**Proteome of human Huh7 hepatoma cells after 6 h of ethanol vehicle exposure (1 to 420 of 840)**

Huh7 is a human hepatocellular carcinoma cell line widely used as a liver-derived culture model, including for studies of virus infection. Here the cells received ethanol alone for 6 hours as the solvent control in a study of tomatidine, a steroidal alkaloid from unripe tomatoes that limits Chikungunya and Dengue virus infection in cell culture. Whole cells were lysed in RIPA buffer and their proteins were measured by label-free mass spectrometry.

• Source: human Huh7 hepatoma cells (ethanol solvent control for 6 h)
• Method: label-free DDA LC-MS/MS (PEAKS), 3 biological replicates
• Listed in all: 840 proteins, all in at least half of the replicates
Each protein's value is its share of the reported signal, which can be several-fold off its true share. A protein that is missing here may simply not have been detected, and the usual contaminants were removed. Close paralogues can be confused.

gene_name,accession,name,amount (%)
GAPDH,P04406,Glyceraldehyde-3-phosphate dehydrogenase,3.9
KRT8,P05787,"Keratin, type II cytoskeletal 8",2.7
KRT18,P05783,"Keratin, type I cytoskeletal 18",2.6
HSPD1,P10809,"60 kDa heat shock protein, mitochondrial",2.5
HSPA5,P11021,Endoplasmic reticulum chaperone BiP,2.3
ALDH1A1,P00352,Aldehyde dehydrogenase 1A1,2.1
FASN,P49327,Fatty acid synthase,2.1
ACTB,P60709,"Actin, cytoplasmic 1",2.1
ENO1,P06733,Alpha-enolase,1.9
EEF2,P13639,Elongation factor 2,1.9
PKM,P14618,Pyruvate kinase PKM,1.6
HSPA8,P11142,Heat shock cognate 71 kDa protein,1.4
HSP90B1,P14625,Endoplasmin,1.4
ALDOA,P04075,Fructose-bisphosphate aldolase A,1.2
RRBP1,Q9P2E9,Ribosome-binding protein 1,1.2
MYH9,P35579,Myosin-9,1.2
FLNB,O75369,Filamin-B,1.2
TPI1,P60174,Triosephosphate isomerase,1.1
HSP90AB1,P08238,Heat shock protein HSP 90-beta,1.1
PDIA3,P30101,Protein disulfide-isomerase A3,1
HSP90AA1,P07900,Heat shock protein HSP 90-alpha,0.98
FLNA,P21333,Filamin-A,0.98
SPTAN1,Q13813,"Spectrin alpha chain, non-erythrocytic 1",0.91
P4HB,P07237,Protein disulfide-isomerase,0.91
CALR,P27797,Calreticulin,0.87
PPIA,P62937,Peptidyl-prolyl cis-trans isomerase A,0.81
VCP,P55072,Transitional endoplasmic reticulum ATPase,0.79
NCL,P19338,Nucleolin,0.71
HNRNPU,Q00839,Heterogeneous nuclear ribonucleoprotein U,0.7
GSTP1,P09211,Glutathione S-transferase P,0.67
SPTBN1,Q01082,"Spectrin beta chain, non-erythrocytic 1",0.64
NPM1,P06748,Nucleophosmin,0.58
VIM,P08670,Vimentin,0.57
HNRNPA1,P09651,Heterogeneous nuclear ribonucleoprotein A1,0.56
ANXA2,P07355,Annexin A2,0.55
GANAB,Q14697,Neutral alpha-glucosidase AB,0.53
ATP5F1A,P25705,"ATP synthase F(1) complex subunit alpha, mitochondrial",0.52
TUBB,P07437,Tubulin beta chain,0.52
HSPA9,P38646,"Stress-70 protein, mitochondrial",0.51
UBA1,P22314,Ubiquitin-like modifier-activating enzyme 1,0.5
PFN1,P07737,Profilin-1,0.5
PRDX1,Q06830,Peroxiredoxin-1,0.48
ATP5F1B,P06576,"ATP synthase F(1) complex subunit beta, mitochondrial",0.47
HNRNPK,P61978,Heterogeneous nuclear ribonucleoprotein K,0.45
RPL6,Q02878,Large ribosomal subunit protein eL6,0.45
PDIA4,P13667,Protein disulfide-isomerase A4,0.45
RPL7A,P62424,Large ribosomal subunit protein eL8,0.44
TLN1,Q9Y490,Talin-1,0.44
ACTN4,O43707,Alpha-actinin-4,0.43
EEF1G,P26641,Elongation factor 1-gamma,0.43
PC,P11498,"Pyruvate carboxylase, mitochondrial",0.43
RPL4,P36578,Large ribosomal subunit protein uL4,0.4
ANXA5,P08758,Annexin A5,0.39
CKAP4,Q07065,Cytoskeleton-associated protein 4,0.38
RPS8,P62241,Small ribosomal subunit protein eS8,0.38
CLTC,Q00610,Clathrin heavy chain 1,0.36
RPS3A,P61247,Small ribosomal subunit protein eS1,0.35
CCT3,P49368,T-complex protein 1 subunit gamma,0.35
HNRNPM,P52272,Heterogeneous nuclear ribonucleoprotein M,0.34
TUBB4B,P68371,Tubulin beta-4B chain,0.34
IDH1,O75874,Isocitrate dehydrogenase [NADP] cytoplasmic,0.33
HNRNPA2B1,P22626,Heterogeneous nuclear ribonucleoproteins A2/B1,0.33
RPSA,P08865,Small ribosomal subunit protein uS2,0.32
VCL,P18206,Vinculin,0.31
CALD1,Q05682,Caldesmon,0.31
TKT,P29401,Transketolase,0.3
AHCY,P23526,Adenosylhomocysteinase,0.3
VIL1,P09327,Villin-1,0.3
RPL7,P18124,Large ribosomal subunit protein uL30,0.3
CCT8,P50990,T-complex protein 1 subunit theta,0.28
RPL5,P46777,Large ribosomal subunit protein uL18,0.27
LDHA,P00338,L-lactate dehydrogenase A chain,0.26
PEBP1,P30086,Phosphatidylethanolamine-binding protein 1,0.26
PCBP1,Q15365,Poly(rC)-binding protein 1,0.26
DPP3,Q9NY33,Dipeptidyl peptidase 3,0.25
KHSRP,Q92945,Far upstream element-binding protein 2,0.25
CANX,P27824,Calnexin,0.25
WDR1,O75083,WD repeat-containing protein 1,0.25
UGDH,O60701,UDP-glucose 6-dehydrogenase,0.24
CFL1,P23528,Cofilin-1,0.24
RPL8,P62917,Large ribosomal subunit protein uL2,0.24
SND1,Q7KZF4,Staphylococcal nuclease domain-containing protein 1,0.24
PDIA6,Q15084,Protein disulfide-isomerase A6,0.24
GLUD1,P00367,"Glutamate dehydrogenase 1, mitochondrial",0.24
PABPC1,P11940,Polyadenylate-binding protein 1,0.23
IGF2BP1,Q9NZI8,Insulin-like growth factor 2 mRNA-binding protein 1,0.23
MDH2,P40926,"Malate dehydrogenase, mitochondrial",0.23
RPS14,P62263,Small ribosomal subunit protein uS11,0.23
ACLY,P53396,ATP-citrate synthase,0.23
EEF1D,P29692,Elongation factor 1-delta,0.22
CCT4,P50991,T-complex protein 1 subunit delta,0.22
PHGDH,O43175,D-3-phosphoglycerate dehydrogenase,0.22
RPS11,P62280,Small ribosomal subunit protein uS17,0.21
CCT2,P78371,T-complex protein 1 subunit beta,0.21
RPN1,P04843,Dolichyl-diphosphooligosaccharide--protein glycosyltransferase subunit 1,0.21
HMGCS1,Q01581,"Hydroxymethylglutaryl-CoA synthase, cytoplasmic",0.21
SHMT2,P34897,"Serine hydroxymethyltransferase, mitochondrial",0.2
MATR3,P43243,Matrin-3,0.2
XRCC6,P12956,X-ray repair cross-complementing protein 6,0.2
RPS6,P62753,Small ribosomal subunit protein eS6,0.2
RPS2,P15880,Small ribosomal subunit protein uS5,0.2
RPL10A,P62906,Large ribosomal subunit protein uL1,0.2
PARP1,P09874,Poly [ADP-ribose] polymerase 1,0.2
TRIM28,Q13263,Transcription intermediary factor 1-beta,0.19
AHNAK,Q09666,Neuroblast differentiation-associated protein AHNAK,0.19
RPL13,P26373,Large ribosomal subunit protein eL13,0.19
CCT7,Q99832,T-complex protein 1 subunit eta,0.19
HNRNPH1,P31943,Heterogeneous nuclear ribonucleoprotein H,0.19
PGAM1,P18669,Phosphoglycerate mutase 1,0.18
CKB,P12277,Creatine kinase B-type,0.18
PHB1,P35232,Prohibitin 1,0.18
SFPQ,P23246,"Splicing factor, proline- and glutamine-rich",0.18
RAN,P62826,GTP-binding nuclear protein Ran,0.18
PTBP1,P26599,Polypyrimidine tract-binding protein 1,0.18
RPS13,P62277,Small ribosomal subunit protein uS15,0.18
PDLIM5,Q96HC4,PDZ and LIM domain protein 5,0.18
EIF4G1,Q04637,Eukaryotic translation initiation factor 4 gamma 1,0.17
RPS4X,P62701,"Small ribosomal subunit protein eS4, X isoform",0.17
HSPA1A,P0DMV8,Heat shock 70 kDa protein 1A,0.17
PGD,P52209,"6-phosphogluconate dehydrogenase, decarboxylating",0.17
PPIB,P23284,Peptidyl-prolyl cis-trans isomerase B,0.17
CCT6A,P40227,T-complex protein 1 subunit zeta,0.17
CLIC1,O00299,Chloride intracellular channel protein 1,0.17
NES,P48681,Nestin,0.17
RPS19,P39019,Small ribosomal subunit protein eS19,0.17
MAPRE1,Q15691,Microtubule-associated protein RP/EB family member 1,0.17
TXNDC5,Q8NBS9,Thioredoxin domain-containing protein 5,0.17
RPS3,P23396,Small ribosomal subunit protein uS3,0.17
RACK1,P63244,Small ribosomal subunit protein RACK1,0.17
KRT19,P08727,"Keratin, type I cytoskeletal 19",0.16
EZR,P15311,Ezrin,0.16
HSPE1,P61604,"10 kDa heat shock protein, mitochondrial",0.16
RPL12,P30050,Large ribosomal subunit protein uL11,0.16
HNRNPD,Q14103,Heterogeneous nuclear ribonucleoprotein D0,0.16
SRSF3,P84103,Serine/arginine-rich splicing factor 3,0.16
YWHAZ,P63104,14-3-3 protein zeta/delta,0.16
YBX1,P67809,Y-box-binding protein 1,0.15
TCP1,P17987,T-complex protein 1 subunit alpha,0.15
KTN1,Q86UP2,Kinectin,0.15
APEX1,P27695,DNA repair nuclease/redox regulator APEX1,0.15
RPL3,P39023,Large ribosomal subunit protein uL3,0.15
SSB,P05455,Lupus La protein,0.15
H1-5,P16401,Histone H1.5,0.14
LAP3,P28838,Cytosol aminopeptidase,0.14
PRKDC,P78527,DNA-dependent protein kinase catalytic subunit,0.14
KPNA2,P52292,Importin subunit alpha-1,0.14
ATIC,P31939,Bifunctional purine biosynthesis protein ATIC,0.13
EIF4A1,P60842,Eukaryotic initiation factor 4A-I,0.13
GOT1,P17174,"Aspartate aminotransferase, cytoplasmic",0.13
KPNB1,Q14974,Importin subunit beta-1,0.13
RPL15,P61313,Large ribosomal subunit protein eL15,0.13
SERPINH1,P50454,Serpin H1,0.13
PDCD6IP,Q8WUM4,Programmed cell death 6-interacting protein,0.13
CORO1B,Q9BR76,Coronin-1B,0.13
DDX17,Q92841,Probable ATP-dependent RNA helicase DDX17,0.13
RPS16,P62249,Small ribosomal subunit protein uS9,0.12
RPS5,P46782,Small ribosomal subunit protein uS7,0.12
ACAT2,Q9BWD1,"Acetyl-CoA acetyltransferase, cytosolic",0.12
PHB2,Q99623,Prohibitin-2,0.12
ATP1A1,P05023,Sodium/potassium-transporting ATPase subunit alpha-1,0.12
AARS1,P49588,"Alanine--tRNA ligase, cytoplasmic",0.12
PGK1,P00558,Phosphoglycerate kinase 1,0.12
LASP1,Q14847,LIM and SH3 domain protein 1,0.12
MAP4,P27816,Microtubule-associated protein 4,0.12
RPL29,P47914,Large ribosomal subunit protein eL29,0.12
DHX9,Q08211,ATP-dependent RNA helicase A,0.12
MTTP,P55157,Microsomal triglyceride transfer protein large subunit,0.12
HNRNPC,P07910,Heterogeneous nuclear ribonucleoproteins C1/C2,0.12
CSE1L,P55060,Exportin-2,0.12
EPRS1,P07814,Bifunctional glutamate/proline--tRNA ligase,0.12
XRCC5,P13010,X-ray repair cross-complementing protein 5,0.12
HSD17B4,P51659,Peroxisomal multifunctional enzyme type 2,0.12
RPLP0,P05388,Large ribosomal subunit protein uL10,0.12
HDLBP,Q00341,Vigilin,0.12
IDH2,P48735,"Isocitrate dehydrogenase [NADP], mitochondrial",0.12
ERP29,P30040,Endoplasmic reticulum resident protein 29,0.12
TFRC,P02786,Transferrin receptor protein 1,0.11
VDAC1,P21796,Non-selective voltage-gated ion channel VDAC1,0.11
CORO1C,Q9ULV4,Coronin-1C,0.11
RPS6KA3,P51812,Ribosomal protein S6 kinase alpha-3,0.11
PAICS,P22234,Bifunctional phosphoribosylaminoimidazole carboxylase/phosphoribosylaminoimidazole succinocarboxamide synthetase,0.11
YWHAE,P62258,14-3-3 protein epsilon,0.11
SLC25A3,Q00325,Solute carrier family 25 member 3,0.11
RPL18,Q07020,Large ribosomal subunit protein eL18,0.11
HSPA4,P34932,Heat shock 70 kDa protein 4,0.11
LMNA,P02545,Prelamin-A/C,0.11
TUFM,P49411,"Elongation factor Tu, mitochondrial",0.11
NONO,Q15233,Non-POU domain-containing octamer-binding protein,0.1
HSPH1,Q92598,Heat shock protein 105 kDa,0.1
RPS18,P62269,Small ribosomal subunit protein uS13,0.1
AKR1C1,Q04828,Aldo-keto reductase family 1 member C1,0.1
DDX3X,O00571,ATP-dependent RNA helicase DDX3X,0.099
MYH10,P35580,Myosin-10,0.099
NHERF1,O14745,Na(+)/H(+) exchange regulatory cofactor NHE-RF1,0.098
SLC3A2,P08195,Amino acid transporter heavy chain SLC3A2,0.098
ETFB,P38117,Electron transfer flavoprotein subunit beta,0.098
SRSF6,Q13247,Serine/arginine-rich splicing factor 6,0.096
EPB41L2,O43491,Band 4.1-like protein 2,0.096
EIF4B,P23588,Eukaryotic translation initiation factor 4B,0.096
SET,Q01105,Protein SET,0.094
ITGB1,P05556,Integrin beta-1,0.093
STIP1,P31948,Stress-induced-phosphoprotein 1,0.093
RPS27,P42677,Small ribosomal subunit protein eS27,0.093
GSR,P00390,"Glutathione reductase, mitochondrial",0.092
CTSD,P07339,Cathepsin D,0.092
PSMA1,P25786,Proteasome subunit alpha type-1,0.092
PRDX2,P32119,Peroxiredoxin-2,0.091
TALDO1,P37837,Transaldolase,0.091
ALDH18A1,P54886,Delta-1-pyrroline-5-carboxylate synthase,0.09
RPL18A,Q02543,Large ribosomal subunit protein eL20,0.087
HNRNPL,P14866,Heterogeneous nuclear ribonucleoprotein L,0.085
ESYT1,Q9BSJ8,Extended synaptotagmin-1,0.085
PSAT1,Q9Y617,Phosphoserine aminotransferase,0.085
LRRC59,Q96AG4,Leucine-rich repeat-containing protein 59,0.084
DHCR7,Q9UBM7,7-dehydrocholesterol reductase,0.084
DLST,P36957,"Dihydrolipoyllysine-residue succinyltransferase component of 2-oxoglutarate dehydrogenase complex, mitochondrial",0.083
ZYX,Q15942,Zyxin,0.083
RPS20,P60866,Small ribosomal subunit protein uS10,0.082
PRDX3,P30048,"Thioredoxin-dependent peroxide reductase, mitochondrial",0.081
PTGES3,Q15185,Prostaglandin E synthase 3,0.08
CCT5,P48643,T-complex protein 1 subunit epsilon,0.079
HYOU1,Q9Y4L1,Hypoxia up-regulated protein 1,0.079
RPL31,P62899,Large ribosomal subunit protein eL31,0.078
ALDH2,P05091,"Aldehyde dehydrogenase, mitochondrial",0.078
DLAT,P10515,"Dihydrolipoyllysine-residue acetyltransferase component of pyruvate dehydrogenase complex, mitochondrial",0.077
RPL19,P84098,Large ribosomal subunit protein eL19,0.077
PCBP2,Q15366,Poly(rC)-binding protein 2,0.077
DDX5,P17844,Probable ATP-dependent RNA helicase DDX5,0.076
CAP1,Q01518,Adenylyl cyclase-associated protein 1,0.075
SEPTIN9,Q9UHD8,Septin-9,0.075
RPL27,P61353,Large ribosomal subunit protein eL27,0.075
PDLIM1,O00151,PDZ and LIM domain protein 1,0.074
NUDC,Q9Y266,Nuclear migration protein nudC,0.074
PRDX4,Q13162,Peroxiredoxin-4,0.074
CPNE1,Q99829,Copine-1,0.074
KHDRBS1,Q07666,"KH domain-containing, RNA-binding, signal transduction-associated protein 1",0.073
MCM7,P33993,DNA replication licensing factor MCM7,0.072
GSTO1,P78417,Glutathione S-transferase omega-1,0.071
EIF3C,Q99613,Eukaryotic translation initiation factor 3 subunit C,0.071
RPL23,P62829,Large ribosomal subunit protein uL14,0.071
RPL13A,P40429,Large ribosomal subunit protein uL13,0.071
PARK7,Q99497,Parkinson disease protein 7,0.07
NME2,P22392,Nucleoside diphosphate kinase B,0.07
RPL23A,P62750,Large ribosomal subunit protein uL23,0.07
ARCN1,P48444,Coatomer subunit delta,0.069
PRPF19,Q9UMS4,Pre-mRNA-processing factor 19,0.069
G3BP1,Q13283,Ras GTPase-activating protein-binding protein 1,0.068
SCFD1,Q8WVM8,Sec1 family domain-containing protein 1,0.068
VARS1,P26640,Valine--tRNA ligase,0.068
RPL27A,P46776,Large ribosomal subunit protein uL15,0.068
LIN28B,Q6ZN17,Protein lin-28 homolog B,0.068
SRSF7,Q16629,Serine/arginine-rich splicing factor 7,0.067
ACTBL2,Q562R1,Beta-actin-like protein 2,0.067
EIF3A,Q14152,Eukaryotic translation initiation factor 3 subunit A,0.067
RPS10,P46783,Small ribosomal subunit protein eS10,0.066
FKBP11,Q9NYL4,Peptidyl-prolyl cis-trans isomerase FKBP11,0.065
COPA,P53621,Coatomer subunit alpha,0.065
DYNC1H1,Q14204,Cytoplasmic dynein 1 heavy chain 1,0.065
GPI,P06744,Glucose-6-phosphate isomerase,0.064
PPA1,Q15181,Inorganic pyrophosphatase,0.063
GARS1,P41250,Glycine--tRNA ligase,0.063
PSMD2,Q13200,26S proteasome non-ATPase regulatory subunit 2,0.063
PRDX6,P30041,Peroxiredoxin-6,0.063
ANP32A,P39687,Acidic leucine-rich nuclear phosphoprotein 32 family member A,0.062
UGP2,Q16851,UTP--glucose-1-phosphate uridylyltransferase,0.062
RBM14,Q96PK6,RNA-binding protein 14,0.061
C1QBP,Q07021,"Complement component 1 Q subcomponent-binding protein, mitochondrial",0.061
PFAS,O15067,Phosphoribosylformylglycinamidine synthase,0.061
ENAH,Q8N8S7,Protein enabled homolog,0.061
FABP1,P07148,"Fatty acid-binding protein, liver",0.06
HNRNPA3,P51991,Heterogeneous nuclear ribonucleoprotein A3,0.06
RPL22,P35268,Large ribosomal subunit protein eL22,0.059
FUBP1,Q96AE4,Far upstream element-binding protein 1,0.059
RBMX,P38159,"RNA-binding motif protein, X chromosome",0.059
RPL14,P50914,Large ribosomal subunit protein eL14,0.059
ANXA4,P09525,Annexin A4,0.059
IMPDH2,P12268,Inosine-5'-monophosphate dehydrogenase 2,0.059
CALU,O43852,Calumenin,0.059
HMGB1,P09429,High mobility group protein B1,0.059
DHX15,O43143,ATP-dependent RNA helicase DHX15,0.058
PSMC6,P62333,26S proteasome regulatory subunit 10B,0.058
COPG1,Q9Y678,Coatomer subunit gamma-1,0.058
ATP2A2,P16615,Sarcoplasmic/endoplasmic reticulum calcium ATPase 2,0.057
ACSL3,O95573,Fatty acid CoA ligase Acsl3,0.057
UQCRC1,P31930,"Cytochrome b-c1 complex subunit 1, mitochondrial",0.057
UBE2N,P61088,Ubiquitin-conjugating enzyme E2 N,0.055
ILF3,Q12906,Interleukin enhancer-binding factor 3,0.055
CRYZ,Q08257,Quinone oxidoreductase,0.054
PSMC2,P35998,26S proteasome regulatory subunit 7,0.054
CS,O75390,"Citrate synthase, mitochondrial",0.054
ATP5PO,P48047,"ATP synthase peripheral stalk subunit OSCP, mitochondrial",0.054
MDH1,P40925,"Malate dehydrogenase, cytoplasmic",0.054
HSPB1,P04792,Heat shock protein beta-1,0.054
TMX2,Q9Y320,Thioredoxin-related transmembrane protein 2,0.054
LRPPRC,P42704,"Leucine-rich PPR motif-containing protein, mitochondrial",0.053
MARS1,P56192,"Methionine--tRNA ligase, cytoplasmic",0.053
ACAA1,P09110,"3-ketoacyl-CoA thiolase, peroxisomal",0.053
ETFA,P13804,"Electron transfer flavoprotein subunit alpha, mitochondrial",0.053
HNRNPDL,O14979,Heterogeneous nuclear ribonucleoprotein D-like,0.053
FEN1,P39748,Flap endonuclease 1,0.053
ATP1B1,P05026,Sodium/potassium-transporting ATPase subunit beta-1,0.053
EIF4H,Q15056,Eukaryotic translation initiation factor 4H,0.053
SRRT,Q9BXP5,Serrate RNA effector molecule homolog,0.052
DPYSL2,Q16555,Dihydropyrimidinase-related protein 2,0.052
PCNA,P12004,Proliferating cell nuclear antigen,0.051
DDOST,P39656,Dolichyl-diphosphooligosaccharide--protein glycosyltransferase 48 kDa subunit,0.051
SERBP1,Q8NC51,SERPINE1 mRNA-binding protein 1,0.051
DNAJA1,P31689,DnaJ homolog subfamily A member 1,0.051
TPM4,P67936,Tropomyosin alpha-4 chain,0.05
HNRNPAB,Q99729,Heterogeneous nuclear ribonucleoprotein A/B,0.05
PRKCSH,P14314,Glucosidase 2 subunit beta,0.05
XRN2,Q9H0D6,5'-3' exoribonuclease 2,0.05
PA2G4,Q9UQ80,Proliferation-associated protein 2G4,0.05
NSFL1C,Q9UNZ2,NSFL1 cofactor p47,0.049
COX4I1,P13073,"Cytochrome c oxidase subunit 4 isoform 1, mitochondrial",0.049
RPS17,P08708,Small ribosomal subunit protein eS17,0.049
RPS7,P62081,Small ribosomal subunit protein eS7,0.049
CAPZB,P47756,F-actin-capping protein subunit beta,0.048
APOE,P02649,Apolipoprotein E,0.048
GOT2,P00505,"Aspartate aminotransferase, mitochondrial",0.048
AIFM1,O95831,"Apoptosis-inducing factor 1, mitochondrial",0.048
LMO7,Q8WWI1,LIM domain only protein 7,0.048
DBN1,Q16643,Drebrin,0.047
SRSF2,Q01130,Serine/arginine-rich splicing factor 2,0.047
FADS2,O95864,Acyl-CoA 6-desaturase,0.047
MAT2A,P31153,S-adenosylmethionine synthase isoform type-2,0.047
RPL30,P62888,Large ribosomal subunit protein eL30,0.046
MCM3,P25205,DNA replication licensing factor MCM3,0.046
RANBP1,P43487,Ran-specific GTPase-activating protein,0.046
RPS29,P62273,Small ribosomal subunit protein uS14,0.046
SEC31A,O94979,Protein transport protein Sec31A,0.045
VASP,P50552,Vasodilator-stimulated phosphoprotein,0.045
ACSL4,O60488,Long-chain-fatty-acid--CoA ligase 4,0.045
RPL21,P46778,Large ribosomal subunit protein eL21,0.045
GDI2,P50395,Rab GDP dissociation inhibitor beta,0.045
TJP2,Q9UDY2,Tight junction protein 2,0.045
FLNC,Q14315,Filamin-C,0.044
RPL38,P63173,Large ribosomal subunit protein eL38,0.044
MCM6,Q14566,DNA replication licensing factor MCM6,0.044
ACTN1,P12814,Alpha-actinin-1,0.044
RPS26,P62854,Small ribosomal subunit protein eS26,0.044
NAP1L1,P55209,Nucleosome assembly protein 1-like 1,0.044
RDX,P35241,Radixin,0.043
RPS25,P62851,Small ribosomal subunit protein eS25,0.043
AIP,O00170,AH receptor-interacting protein,0.043
RPS9,P46781,Small ribosomal subunit protein uS4,0.042
FTL,P02792,Ferritin light chain,0.042
HNRNPA0,Q13151,Heterogeneous nuclear ribonucleoprotein A0,0.042
VAPA,Q9P0L0,Vesicle-associated membrane protein-associated protein A,0.042
STOML2,Q9UJZ1,"Stomatin-like protein 2, mitochondrial",0.042
H1-1,Q02539,Histone H1.1,0.041
PABPC4,Q13310,Polyadenylate-binding protein 4,0.041
TMEM109,Q9BVC6,Voltage-gated monoatomic cation channel TMEM109,0.041
IMMT,Q16891,MICOS complex subunit MIC60,0.041
ANXA6,P08133,Annexin A6,0.041
CA2,P00918,Carbonic anhydrase 2,0.04
EIF2S3,P41091,Eukaryotic translation initiation factor 2 subunit 3,0.04
SF3B2,Q13435,Splicing factor 3B subunit 2,0.04
ARHGDIA,P52565,Rho GDP-dissociation inhibitor 1,0.04
HSD17B10,Q99714,3-hydroxyacyl-CoA dehydrogenase type-2,0.04
USP5,P45974,Ubiquitin carboxyl-terminal hydrolase 5,0.04
SEC24C,P53992,Protein transport protein Sec24C,0.04
RPL36AL,Q969Q0,Ribosomal protein eL42-like,0.039
ATXN2L,Q8WWM7,Ataxin-2-like protein,0.039
APMAP,Q9HDC9,Adipocyte plasma membrane-associated protein,0.039
FABP5,Q01469,Fatty acid-binding protein 5,0.039
MCM5,P33992,DNA replication licensing factor MCM5,0.039
PHPT1,Q9NRX4,14 kDa phosphohistidine phosphatase,0.039
PDLIM7,Q9NR12,PDZ and LIM domain protein 7,0.039
HSDL2,Q6YN16,Hydroxysteroid dehydrogenase-like protein 2,0.039
HSPA2,P54652,Heat shock-related 70 kDa protein 2,0.038
FUBP3,Q96I24,Far upstream element-binding protein 3,0.038
TUBB2A,Q13885,Tubulin beta-2A chain,0.038
EIF3I,Q13347,Eukaryotic translation initiation factor 3 subunit I,0.038
CCAR2,Q8N163,Cell cycle and apoptosis regulator protein 2,0.037
AGPS,O00116,"Alkyldihydroxyacetonephosphate synthase, peroxisomal",0.037
GRHPR,Q9UBQ7,Glyoxylate reductase/hydroxypyruvate reductase,0.037
HDGF,P51858,Hepatoma-derived growth factor,0.037
GART,P22102,Trifunctional purine biosynthetic protein adenosine-3,0.037
MAPK1,P28482,Mitogen-activated protein kinase 1,0.037
MYL6,P60660,Myosin light polypeptide 6,0.037
TFG,Q92734,Protein TFG,0.037
PGM3,O95394,Phosphoacetylglucosamine mutase,0.037
SF3A1,Q15459,Splicing factor 3A subunit 1,0.037
TCERG1,O14776,Transcription elongation regulator 1,0.036
MCM4,P33991,DNA replication licensing factor MCM4,0.036
UPF1,Q92900,Regulator of nonsense transcripts 1,0.036
ARID3A,Q99856,AT-rich interactive domain-containing protein 3A,0.036
TMPO,P42167,"Lamina-associated polypeptide 2, isoforms beta/gamma",0.036
HSPA1L,P34931,Heat shock 70 kDa protein 1-like,0.036
TOP1,P11387,DNA topoisomerase 1,0.035
VAT1,Q99536,Synaptic vesicle membrane protein VAT-1 homolog,0.035
RPL17,P18621,Large ribosomal subunit protein uL22,0.035
PSPC1,Q8WXF1,Paraspeckle component 1,0.035
A1CF,Q9NQ94,APOBEC1 complementation factor,0.035
GAPDHS,O14556,"Glyceraldehyde-3-phosphate dehydrogenase, testis-specific",0.035
VDAC2,P45880,Non-selective voltage-gated ion channel VDAC2,0.035
SYNCRIP,O60506,Heterogeneous nuclear ribonucleoprotein Q,0.035
H4C1,P62805,Histone H4,0.035
RAB7A,P51149,Ras-related protein Rab-7a,0.034
CDC42,P60953,Cell division control protein 42 homolog,0.034
CDC37,Q16543,Hsp90 co-chaperone Cdc37,0.034
PSMA5,P28066,Proteasome subunit alpha type-5,0.034
GLO1,Q04760,Lactoylglutathione lyase,0.034
FSCN1,Q16658,Fascin,0.034
BSG,P35613,Basigin,0.034
RBBP4,Q09028,Histone-binding protein RBBP4,0.034
YWHAG,P61981,14-3-3 protein gamma,0.033
RCC2,Q9P258,Protein RCC2,0.033
TUBA1C,Q9BQE3,Tubulin alpha-1C chain,0.033
ILF2,Q12905,Interleukin enhancer-binding factor 2,0.033
PSPH,P78330,Phosphoserine phosphatase,0.033
QARS1,P47897,Glutamine--tRNA ligase,0.032
SEC23A,Q15436,Protein transport protein Sec23A,0.032
PLIN3,O60664,Perilipin-3,0.032
RBBP7,Q16576,Histone-binding protein RBBP7,0.032
OLA1,Q9NTK5,Obg-like ATPase 1,0.032
RPL34,P49207,Large ribosomal subunit protein eL34,0.032
TOMM70,O94826,Mitochondrial import receptor subunit TOM70,0.032
HNRNPUL1,Q9BUJ2,Heterogeneous nuclear ribonucleoprotein U-like protein 1,0.031

The most abundant proteins are glycolytic enzymes (GAPDH, enolase, pyruvate kinase, aldolase, triosephosphate isomerase), ER chaperones such as BiP, endoplasmin and protein disulfide-isomerases, and the simple-epithelium keratins 8 and 18 that are characteristic of hepatocytes and hepatoma cells. Aldehyde dehydrogenase 1A1 and fatty acid synthase also rank near the top, consistent with the metabolic activity of a liver-derived line.